## HDGF Heparin binding growth factor in Gallus gallus

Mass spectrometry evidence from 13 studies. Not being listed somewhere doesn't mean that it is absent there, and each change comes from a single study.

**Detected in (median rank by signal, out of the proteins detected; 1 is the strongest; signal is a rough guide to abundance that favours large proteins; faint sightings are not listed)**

  bursa of Fabricius (Gallus gallus with Reticuloendotheliosis virus) [#220 of 5600 (1 study)]
  chondrogenic micromass culture [#390 of 5900 (1 study)]
  midbrain [#460 of 5800 (1 study)]
  skeletal muscle [#240 of 1000 (1 study)]
  liver [#440 of 3300 (2 studies, 360 to 520)]
  brain [#620 of 6300 (1 study)]
  DT40 cells [#680 of 5100 (2 studies, 480 to 880)]
  embryonic fibroblasts [#530 of 2300 (1 study)]
  blood plasma [#360 of 660 (1 study)]
  breast muscle [#550 of 840 (2 studies, 250 to 850)]

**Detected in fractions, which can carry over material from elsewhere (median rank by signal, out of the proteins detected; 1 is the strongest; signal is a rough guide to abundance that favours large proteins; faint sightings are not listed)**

  DT40 cells, chromatin [#340 of 4200 (1 study)]

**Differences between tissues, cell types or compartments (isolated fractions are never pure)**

  migrasomes (collagen) vs cell body [Gallus gallus embryo cells]: 2.1x lower (n=3)
  migrasomes (trypsin) vs cell body [Gallus gallus embryo cells]: 2.4x lower (n=2)